# TG 19:1_16:0_18:0

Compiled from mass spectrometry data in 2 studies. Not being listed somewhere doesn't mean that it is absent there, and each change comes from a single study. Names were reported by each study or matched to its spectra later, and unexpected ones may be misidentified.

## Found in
MIA PaCa-2 cells (Homo sapiens)	1 study
bone marrow-derived macrophages (Mus musculus)	1 study

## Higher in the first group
LPS plus IFNγ vs untreated — bone marrow-derived macrophages from mice — 7.4x (n=4)